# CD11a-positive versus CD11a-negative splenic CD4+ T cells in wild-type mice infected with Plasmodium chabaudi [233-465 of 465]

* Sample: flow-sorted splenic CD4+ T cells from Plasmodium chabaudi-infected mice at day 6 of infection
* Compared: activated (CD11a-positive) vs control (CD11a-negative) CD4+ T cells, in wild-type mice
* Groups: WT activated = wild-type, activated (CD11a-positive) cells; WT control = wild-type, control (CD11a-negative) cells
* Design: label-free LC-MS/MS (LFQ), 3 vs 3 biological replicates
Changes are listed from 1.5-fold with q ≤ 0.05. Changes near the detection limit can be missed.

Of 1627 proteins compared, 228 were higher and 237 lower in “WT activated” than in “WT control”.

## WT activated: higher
* Apobec3 (DNA dC->dU-editing enzyme APOBEC-3) [Q99J72] — 1.8x, 3/3 agree
* Rtf2 (Replication termination factor 2) [Q99K95] — 1.8x, 3/3 agree
* Etf1 (Eukaryotic peptide chain release factor subunit 1) [Q8BWY3] — 1.8x, 3/3 agree
* Ubap2l (Ubiquitin-associated protein 2-like) [Q80X50] — 1.8x, 3/3 agree
* Impdh2 (Inosine-5'-monophosphate dehydrogenase 2) [P24547] — 1.8x, 3/3 agree
* Psmb7 (Proteasome subunit beta type-7) [P70195] — 1.8x, 3/3 agree
* Pgam1 (Phosphoglycerate mutase 1) [Q9DBJ1] — 1.8x, 3/3 agree
* Gvin1 (Interferon-induced very large GTPase 1) [Q80SU7] — 1.8x, 3/3 agree
* Snx5 (Sorting nexin-5) [Q9D8U8] — 1.8x, 3/3 agree
* Lrrc59 (Leucine-rich repeat-containing protein 59) [Q922Q8] — 1.8x, 3/3 agree
* Nasp (Nuclear autoantigenic sperm protein) [Q99MD9] — 1.8x, 3/3 agree
* Gbp3 (Guanylate-binding protein 3) [Q61107] — 1.8x, 3/3 agree
* Eef1b (Elongation factor 1-beta) [O70251] — 1.8x, 3/3 agree
* Nrdc (Nardilysin) [Q8BHG1] — 1.8x, 3/3 agree
* Bzw1 (eIF5-mimic protein 2) [Q9CQC6] — 1.8x, 3/3 agree
* Ptprcap (Protein tyrosine phosphatase receptor type C-associated protein) [Q64697] — 1.8x, 3/3 agree
* Ngly1 (Peptide-N(4)-(N-acetyl-beta-glucosaminyl)asparagine amidase) [Q9JI78] — 1.8x, 3/3 agree
* Iars1 (Isoleucine--tRNA ligase, cytoplasmic) [Q8BU30] — 1.8x, 3/3 agree
* Ckap5 (Cytoskeleton-associated protein 5) [A2AGT5] — 1.8x, 3/3 agree
* Snd1 (Staphylococcal nuclease domain-containing protein 1) [Q78PY7] — 1.8x, 3/3 agree
* Pdia4 (Protein disulfide-isomerase A4) [P08003] — 1.8x, 3/3 agree
* Stat5a (Signal transducer and activator of transcription 5A) [P42230] — 1.8x, 3/3 agree
* S100a11 (Protein S100-A11) [P50543] — 1.8x, 3/3 agree
* Xpnpep1 (Xaa-Pro aminopeptidase 1) [Q6P1B1] — 1.8x, 3/3 agree
* Fen1 (Flap endonuclease 1) [P39749] — 1.8x, 3/3 agree
* Txn (Thioredoxin) [P10639] — 1.8x, 3/3 agree
* Flii (Protein flightless-1 homolog) [Q9JJ28] — 1.8x, 3/3 agree
* Lgals3 (Galectin-3) [P16110] — 1.8x, 3/3 agree
* P4hb (Protein disulfide-isomerase) [P09103] — 1.7x, 3/3 agree
* Gars1 (Glycine--tRNA ligase) [Q9CZD3] — 1.7x, 3/3 agree
* Rnpep (Aminopeptidase B) [Q8VCT3] — 1.7x, 3/3 agree
* Hsp90aa1 (Heat shock protein HSP 90-alpha) [P07901] — 1.7x, 3/3 agree
* Cat (Catalase) [P24270] — 1.7x, 3/3 agree
* Eef2 (Elongation factor 2) [P58252] — 1.7x, 3/3 agree
* Pa2g4 (Proliferation-associated protein 2G4) [P50580] — 1.7x, 3/3 agree
* Zap70 (Tyrosine-protein kinase ZAP-70) [P43404] — 1.7x, 3/3 agree
* Strap (Serine-threonine kinase receptor-associated protein) [Q9Z1Z2] — 1.7x, 3/3 agree
* Nek7/Nek6 (Serine/threonine-protein kinase Nek7) [Q9ES74] — 1.7x, 2/2 agree
* Blmh (Bleomycin hydrolase) [Q8R016] — 1.7x, 3/3 agree
* Paics (Bifunctional phosphoribosylaminoimidazole carboxylase/phosphoribosylaminoimidazole succinocarboxamide synthetase) [Q9DCL9] — 1.7x, 3/3 agree
* Aars1 (Alanine--tRNA ligase, cytoplasmic) [Q8BGQ7] — 1.7x, 3/3 agree
* Rab27a (Ras-related protein Rab-27A) [Q9ERI2] — 1.7x, 3/3 agree
* Rpl22l1 (Ribosomal protein eL22-like 1) [Q9D7S7] — 1.7x, 3/3 agree
* Pgk1 (Phosphoglycerate kinase 1) [P09411] — 1.7x, 3/3 agree
* G3bp2 (Ras GTPase-activating protein-binding protein 2) [P97379] — 1.7x, 3/3 agree
* Eef1g (Elongation factor 1-gamma) [Q9D8N0] — 1.7x, 3/3 agree
* Lcp2 (Lymphocyte cytosolic protein 2) [Q60787] — 1.7x, 3/3 agree
* Dennd2d (DENN domain-containing protein 2D) [Q91VV4] — 1.7x, 3/3 agree
* Prdx4 (Peroxiredoxin-4) [O08807] — 1.7x, 3/3 agree
* Ptma (Prothymosin alpha) [P26350] — 1.7x, 3/3 agree
* Eef1d (Elongation factor 1-delta) [P57776] — 1.7x, 3/3 agree
* Tle3 (Transducin-like enhancer protein 3) [Q08122] — 1.7x, 3/3 agree
* Map4 (Microtubule-associated protein 4) [P27546] — 1.7x, 3/3 agree
* Tubb4b/Tubb4a (Tubulin beta-4B chain) [P68372] — 1.6x, 3/3 agree
* Snx2 (Sorting nexin-2) [Q9CWK8] — 1.6x, 3/3 agree
* Srprb (Signal recognition particle receptor subunit beta) [P47758] — 1.6x, 3/3 agree
* Hprt1 (Hypoxanthine-guanine phosphoribosyltransferase) [P00493] — 1.6x, 3/3 agree
* Elob (Elongin-B) [P62869] — 1.6x, 3/3 agree
* Lars1 (Leucine--tRNA ligase, cytoplasmic) [Q8BMJ2] — 1.6x, 3/3 agree
* Atxn2l (Ataxin-2-like protein) [Q7TQH0] — 1.6x, 3/3 agree
* Aldoa (Fructose-bisphosphate aldolase A) [P05064] — 1.6x, 3/3 agree
* Upf1 (Regulator of nonsense transcripts 1) [Q9EPU0] — 1.6x, 3/3 agree
* Ube2k (Ubiquitin-conjugating enzyme E2 K) [P61087] — 1.6x, 3/3 agree
* Psmd11 (26S proteasome non-ATPase regulatory subunit 11) [Q8BG32] — 1.6x, 3/3 agree
* Eif4g1 (Eukaryotic translation initiation factor 4 gamma 1) [Q6NZJ6] — 1.6x, 3/3 agree
* Naca (Nascent polypeptide-associated complex subunit alpha) [Q60817] — 1.6x, 3/3 agree
* Picalm (Phosphatidylinositol-binding clathrin assembly protein) [Q7M6Y3] — 1.6x, 3/3 agree
* Efhd2 (EF-hand domain-containing protein D2) [Q9D8Y0] — 1.6x, 3/3 agree
* Psmc3 (26S proteasome regulatory subunit 6A) [O88685] — 1.6x, 3/3 agree
* Rangap1 (Ran GTPase-activating protein 1) [P46061] — 1.6x, 3/3 agree
* Nudt5 (ADP-sugar pyrophosphatase) [Q9JKX6] — 1.6x, 3/3 agree
* Pold2 (DNA polymerase delta subunit 2) [O35654] — 1.6x, 3/3 agree
* Hsp90ab1 (Heat shock protein HSP 90-beta) [P11499] — 1.6x, 3/3 agree
* Serbp1 (SERPINE1 mRNA-binding protein 1) [Q9CY58] — 1.6x, 3/3 agree
* Rpl22 (Large ribosomal subunit protein eL22) [P67984] — 1.6x, 3/3 agree
* Ptpn1 (Tyrosine-protein phosphatase non-receptor type 1) [P35821] — 1.6x, 3/3 agree
* Srp68 (Signal recognition particle subunit SRP68) [Q8BMA6] — 1.6x, 3/3 agree
* Aprt (Adenine phosphoribosyltransferase) [P08030] — 1.6x, 3/3 agree
* Ero1a (ERO1-like protein alpha) [Q8R180] — 1.6x, 3/3 agree
* Ptpn11 (Tyrosine-protein phosphatase non-receptor type 11) [P35235] — 1.6x, 3/3 agree
* Sh2d1a (SH2 domain-containing protein 1A) [O88890] — 1.6x, 3/3 agree
* Gdi2 (Rab GDP dissociation inhibitor beta) [Q61598] — 1.5x, 3/3 agree
* Rps25 (Small ribosomal subunit protein eS25) [P62852] — 1.5x, 3/3 agree
* Gspt1 (Eukaryotic peptide chain release factor GTP-binding subunit ERF3A) [Q8R050] — 1.5x, 3/3 agree
* Ywhah (14-3-3 protein eta) [P68510] — 1.5x, 3/3 agree
* Rab1a (Ras-related protein Rab-1A) [P62821] — 1.5x, 3/3 agree
* Eif4a1 (Eukaryotic initiation factor 4A-I) [P60843] — 1.5x, 3/3 agree
* Mthfd1 (C-1-tetrahydrofolate synthase, cytoplasmic) [Q922D8] — 1.5x, 3/3 agree
* Drg1 (Developmentally-regulated GTP-binding protein 1) [P32233] — 1.5x, 3/3 agree
* Psmd6 (26S proteasome non-ATPase regulatory subunit 6) [Q99JI4] — 1.5x, 3/3 agree
* Nucb1 (Nucleobindin-1) [Q02819] — 1.5x, 3/3 agree
* Nfatc2 (Nuclear factor of activated T-cells, cytoplasmic 2) [Q60591] — 1.5x, 3/3 agree
* Psmc6 (26S proteasome regulatory subunit 10B) [P62334] — 1.5x, 3/3 agree
* Ddx3x/D1Pas1 (ATP-dependent RNA helicase DDX3X) [Q62167] — 1.5x, 3/3 agree
* Fyn (Tyrosine-protein kinase Fyn) [P39688] — 1.5x, 3/3 agree
* Acly (ATP-citrate synthase) [Q91V92] — 1.5x, 3/3 agree
* Hyou1 (Hypoxia up-regulated protein 1) [Q9JKR6] — 1.5x, 3/3 agree
* Trap1 (Heat shock protein 75 kDa, mitochondrial) [Q9CQN1] — 1.5x, 3/3 agree
* Stt3a (Dolichyl-diphosphooligosaccharide--protein glycosyltransferase subunit STT3A) [P46978] — 1.5x, 3/3 agree
* Gart (Trifunctional purine biosynthetic protein adenosine-3) [Q64737] — 1.5x, 3/3 agree
* Glrx3 (Glutaredoxin-3) [Q9CQM9] — 1.5x, 3/3 agree
* Crot (Peroxisomal carnitine O-octanoyltransferase) [Q9DC50] — 1.5x, 3/3 agree
* Lap3 (Cytosol aminopeptidase) [Q9CPY7] — 1.5x, 3/3 agree

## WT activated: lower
* Prdx5 (Peroxiredoxin-5, mitochondrial) [P99029] — 1.9x, 3/3 agree
* Bcat2 (Branched-chain-amino-acid aminotransferase, mitochondrial) [O35855] — 1.9x, 3/3 agree
* Glo1 (Lactoylglutathione lyase) [Q9CPU0] — 1.9x, 3/3 agree
* Mtap (S-methyl-5'-thioadenosine phosphorylase) [Q9CQ65] — 1.9x, 3/3 agree
* Nipsnap1 (Protein NipSnap homolog 1) [O55125] — 1.9x, 3/3 agree
* Pdcd10 (Programmed cell death protein 10) [Q8VE70] — 1.9x, 3/3 agree
* Pip4k2a (Phosphatidylinositol 5-phosphate 4-kinase type-2 alpha) [O70172] — 1.9x, 3/3 agree
* Sarnp (SAP domain-containing ribonucleoprotein) [Q9D1J3] — 1.9x, 3/3 agree
* Anp32a (Acidic leucine-rich nuclear phosphoprotein 32 family member A) [O35381] — 1.9x, 3/3 agree
* Selenoh (Selenoprotein H) [Q3UQA7] — 1.9x, 3/3 agree
* Cd3d (T-cell surface glycoprotein CD3 delta chain) [P04235] — 1.9x, 3/3 agree
* Ctps2 (CTP synthase 2) [P70303] — 1.9x, 3/3 agree
* Hdhd5 (Haloacid dehalogenase-like hydrolase domain-containing 5) [Q91WM2] — 1.9x, 3/3 agree
* Dr1 (Protein Dr1) [Q91WV0] — 1.8x, 3/3 agree
* Got1 (Aspartate aminotransferase, cytoplasmic) [P05201] — 1.8x, 3/3 agree
* Limd2 (LIM domain-containing protein 2) [Q8BGB5] — 1.8x, 3/3 agree
* Arhgap45 (Rho GTPase-activating protein 45) [Q3TBD2] — 1.8x, 3/3 agree
* Ddx47 (Probable ATP-dependent RNA helicase DDX47) [Q9CWX9] — 1.8x, 3/3 agree
* Cd3e (T-cell surface glycoprotein CD3 epsilon chain) [P22646] — 1.8x, 3/3 agree
* Pebp1 (Phosphatidylethanolamine-binding protein 1) [P70296] — 1.8x, 3/3 agree
* Gimap1 (GTPase IMAP family member 1) [P70224] — 1.8x, 3/3 agree
* Thy1 (Thy-1 membrane glycoprotein) [P01831] — 1.8x, 3/3 agree
* Mdp1 (Magnesium-dependent phosphatase 1) [Q9D967] — 1.8x, 3/3 agree
* Adh5 (Alcohol dehydrogenase class-3) [P28474] — 1.8x, 3/3 agree
* Lbr (Delta(14)-sterol reductase LBR) [Q3U9G9] — 1.8x, 3/3 agree
* Sart3 (Spliceosome associated factor 3, U4/U6 recycling protein) [Q9JLI8] — 1.8x, 3/3 agree
* Ago2 (Protein argonaute-2) [Q8CJG0] — 1.8x, 3/3 agree
* Isoc1 (Isochorismatase domain-containing protein 1) [Q91V64] — 1.8x, 3/3 agree
* Nop56 (Nucleolar protein 56) [Q9D6Z1] — 1.8x, 3/3 agree
* Msn (Moesin) [P26041] — 1.8x, 3/3 agree
* Sri (Sorcin) [Q6P069] — 1.8x, 3/3 agree
* Arhgdib (Rho GDP-dissociation inhibitor 2) [Q61599] — 1.8x, 3/3 agree
* Hdgf (Hepatoma-derived growth factor) [P51859] — 1.8x, 3/3 agree
* Evl (Ena/VASP-like protein) [P70429] — 1.8x, 3/3 agree
* Akap13 (A-kinase anchor protein 13) [E9Q394] — 1.8x, 3/3 agree
* Apbb1ip (Amyloid beta A4 precursor protein-binding family B member 1-interacting protein) [Q8R5A3] — 1.7x, 3/3 agree
* Lsm8 (U6 snRNA-associated Sm-like protein LSm8) [Q6ZWM4] — 1.7x, 3/3 agree
* B2m (Beta-2-microglobulin) [P01887] — 1.7x, 3/3 agree
* Nutf2 (Nuclear transport factor 2) [P61971] — 1.7x, 3/3 agree
* Pin4 (Peptidyl-prolyl cis-trans isomerase NIMA-interacting 4) [Q9CWW6] — 1.7x, 3/3 agree
* Prkd2 (Serine/threonine-protein kinase D2) [Q8BZ03] — 1.7x, 3/3 agree
* Fbl (rRNA 2'-O-methyltransferase fibrillarin) [P35550] — 1.7x, 3/3 agree
* Pik3r1 (Phosphatidylinositol 3-kinase regulatory subunit alpha) [P26450] — 1.7x, 3/3 agree
* Add1 (Alpha-adducin) [Q9QYC0] — 1.7x, 3/3 agree
* Slc25a12 (Electrogenic aspartate/glutamate antiporter SLC25A12, mitochondrial) [Q8BH59] — 1.7x, 3/3 agree
* Hnrnph2 (Heterogeneous nuclear ribonucleoprotein H2) [P70333] — 1.7x, 3/3 agree
* Kbtbd11 (Kelch repeat and BTB domain-containing protein 11) [Q8BNW9] — 1.7x, 3/3 agree
* Pnkp (Bifunctional polynucleotide phosphatase/kinase) [Q9JLV6] — 1.7x, 3/3 agree
* Sh3bgrl3 (SH3 domain-binding glutamic acid-rich-like protein 3) [Q91VW3] — 1.7x, 3/3 agree
* Dlat (Dihydrolipoyllysine-residue acetyltransferase component of pyruvate dehydrogenase complex, mitochondrial) [Q8BMF4] — 1.7x, 3/3 agree
* Gabpa (GA-binding protein alpha chain) [Q00422] — 1.7x, 3/3 agree
* Strn (Striatin) [O55106] — 1.7x, 3/3 agree
* Cmpk2 (UMP-CMP kinase 2, mitochondrial) [Q3U5Q7] — 1.7x, 3/3 agree
* Spcs2 (Signal peptidase complex subunit 2) [Q9CYN2] — 1.7x, 3/3 agree
* Tmem43 (Transmembrane protein 43) [Q9DBS1] — 1.7x, 2/2 agree
* Lmnb1 (Lamin-B1) [P14733] — 1.7x, 3/3 agree
* Tes (Testin) [P47226] — 1.7x, 3/3 agree
* Nt5c (5'(3')-deoxyribonucleotidase, cytosolic type) [Q9JM14] — 1.7x, 3/3 agree
* Trnt1 (CCA tRNA nucleotidyltransferase 1, mitochondrial) [Q8K1J6] — 1.7x, 3/3 agree
* Irgm1 (Immunity-related GTPase family M protein 1) [Q60766] — 1.7x, 3/3 agree
* Ablim1 (Actin-binding LIM protein 1) [Q8K4G5] — 1.7x, 3/3 agree
* Lgals9 (Galectin-9) [O08573] — 1.7x, 3/3 agree
* Cast (Calpastatin) [P51125] — 1.7x, 3/3 agree
* Ndufa5 (NADH dehydrogenase [ubiquinone] 1 alpha subcomplex subunit 5) [Q9CPP6] — 1.7x, 2/2 agree
* Taldo1 (Transaldolase) [Q93092] — 1.7x, 3/3 agree
* Ap2a2 (AP-2 complex subunit alpha-2) [P17427] — 1.7x, 3/3 agree
* Fkbp1a (Peptidyl-prolyl cis-trans isomerase FKBP1A) [P26883] — 1.7x, 3/3 agree
* Stk4 (Serine/threonine-protein kinase 4) [Q9JI11] — 1.7x, 3/3 agree
* Eif5 (Eukaryotic translation initiation factor 5) [P59325] — 1.6x, 3/3 agree
* Ctsc (Dipeptidyl peptidase 1) [P97821] — 1.6x, 3/3 agree
* Slc25a11 (Mitochondrial 2-oxoglutarate/malate carrier protein) [Q9CR62] — 1.6x, 3/3 agree
* Pml (Protein PML) [Q60953] — 1.6x, 3/3 agree
* Lasp1 (LIM and SH3 domain protein 1) [Q61792] — 1.6x, 3/3 agree
* H1-4 (Histone H1.4) [P43274] — 1.6x, 3/3 agree
* Map2k1 (Dual specificity mitogen-activated protein kinase kinase 1) [P31938] — 1.6x, 3/3 agree
* Cotl1 (Coactosin-like protein) [Q9CQI6] — 1.6x, 3/3 agree
* Adk (Adenosine kinase) [P55264] — 1.6x, 3/3 agree
* Rcc2 (Protein RCC2) [Q8BK67] — 1.6x, 3/3 agree
* Zranb2 (Zinc finger Ran-binding domain-containing protein 2) [Q9R020] — 1.6x, 3/3 agree
* Suclg1 (Succinate--CoA ligase [ADP/GDP-forming] subunit alpha, mitochondrial) [Q9WUM5] — 1.6x, 3/3 agree
* Smarcc2 (SWI/SNF complex subunit SMARCC2) [Q6PDG5] — 1.6x, 3/3 agree
* Rbm8a (RNA-binding protein 8A) [Q9CWZ3] — 1.6x, 3/3 agree
* Ndrg3 (Protein NDRG3) [Q9QYF9] — 1.6x, 3/3 agree
* Pdcd6 (Programmed cell death protein 6) [P12815] — 1.6x, 3/3 agree
* Dazap1 (DAZ-associated protein 1) [Q9JII5] — 1.6x, 3/3 agree
* Psme1 (Proteasome activator complex subunit 1) [P97371] — 1.6x, 3/3 agree
* Cpne1 (Copine-1) [Q8C166] — 1.6x, 3/3 agree
* Cbx3 (Chromobox protein homolog 3) [P23198] — 1.6x, 3/3 agree
* Dcps (m7GpppX diphosphatase) [Q9DAR7] — 1.6x, 3/3 agree
* Spcs3 (Signal peptidase complex subunit 3) [Q6ZWQ7] — 1.6x, 3/3 agree
* Dgka (Diacylglycerol kinase alpha) [O88673] — 1.6x, 3/3 agree
* Bacc1 (BPTF-associated chromatin complex component 1) [Q9DCT6] — 1.6x, 3/3 agree
* Esyt2 (Extended synaptotagmin-2) [Q3TZZ7] — 1.6x, 3/3 agree
* Sp110 (Sp110 nuclear body protein) [Q8BVK9] — 1.6x, 3/3 agree
* Iigp1 (Interferon-inducible GTPase 1) [Q9QZ85] — 1.6x, 3/3 agree
* Trim21 (E3 ubiquitin-protein ligase TRIM21) [Q62191] — 1.6x, 3/3 agree
* Il16 (Pro-interleukin-16) [O54824] — 1.6x, 3/3 agree
* Nckap1l (Nck-associated protein 1-like) [Q8K1X4] — 1.6x, 3/3 agree
* Mtpn (Myotrophin) [P62774] — 1.6x, 3/3 agree
* Ets1 (Protein C-ets-1) [P27577] — 1.6x, 3/3 agree
* Exosc8 (Exosome complex component RRP43) [Q9D753] — 1.6x, 3/3 agree
* Snu13 (NHP2-like protein 1) [Q9D0T1] — 1.6x, 3/3 agree
* Agk (Acylglycerol kinase, mitochondrial) [Q9ESW4] — 1.6x, 3/3 agree
* Bdh1 (D-beta-hydroxybutyrate dehydrogenase, mitochondrial) [Q80XN0] — 1.6x, 3/3 agree
* Ebp (3-beta-hydroxysteroid-Delta(8),Delta(7)-isomerase) [P70245] — 1.6x, 2/2 agree
* Tcof1 (Treacle protein) [O08784] — 1.6x, 3/3 agree
* Wars1 (Tryptophan--tRNA ligase, cytoplasmic) [P32921] — 1.6x, 3/3 agree
* Wdr82 (WD repeat-containing protein 82) [Q8BFQ4] — 1.6x, 3/3 agree
* Satb1 (DNA-binding protein SATB1) [Q60611] — 1.6x, 3/3 agree
* Arhgef1 (Rho guanine nucleotide exchange factor 1) [Q61210] — 1.6x, 3/3 agree
* Cyria (CYFIP-related Rac1 interactor A) [Q8BHZ0] — 1.6x, 3/3 agree
* Sephs1 (Selenide, water dikinase 1) [Q8BH69] — 1.6x, 3/3 agree
* Ankrd44 (Serine/threonine-protein phosphatase 6 regulatory ankyrin repeat subunit B) [B2RXR6] — 1.6x, 3/3 agree
* Atox1 (Copper transport protein ATOX1) [O08997] — 1.6x, 3/3 agree
* Tapbp (Tapasin) [Q9R233] — 1.6x, 3/3 agree
* Tma7 (Translation machinery-associated protein 7) [Q8K003] — 1.5x, 2/2 agree
* Glud1 (Glutamate dehydrogenase 1, mitochondrial) [P26443] — 1.5x, 3/3 agree
* P01852 (T-cell receptor beta-1 chain C region) — 1.5x, 3/3 agree
* Cyth1 (Cytohesin-1) [Q9QX11] — 1.5x, 3/3 agree
* Lsm2 (U6 snRNA-associated Sm-like protein LSm2) [O35900] — 1.5x, 3/3 agree
* Akr1a1 (Aldo-keto reductase family 1 member A1) [Q9JII6] — 1.5x, 2/2 agree
* H2az2/H2az1 (Histone H2A.V) [Q3THW5] — 1.5x, 3/3 agree
* Hcfc1 (Host cell factor 1) [Q61191] — 1.5x, 3/3 agree
* Smndc1 (Survival of motor neuron-related-splicing factor 30) [Q8BGT7] — 1.5x, 3/3 agree
* Hibch (3-hydroxyisobutyryl-CoA hydrolase, mitochondrial) [Q8QZS1] — 1.5x, 2/2 agree
* Prpsap2 (Phosphoribosyl pyrophosphate synthase-associated protein 2) [Q8R574] — 1.5x, 3/3 agree
* Uqcrfs1 (Cytochrome b-c1 complex subunit Rieske, mitochondrial) [Q9CR68] — 1.5x, 3/3 agree
* Ubtf (Nucleolar transcription factor 1) [P25976] — 1.5x, 3/3 agree
* Ndufa8 (NADH dehydrogenase [ubiquinone] 1 alpha subcomplex subunit 8) [Q9DCJ5] — 1.5x, 3/3 agree
* Pitpna (Phosphatidylinositol transfer protein alpha isoform) [P53810] — 1.5x, 3/3 agree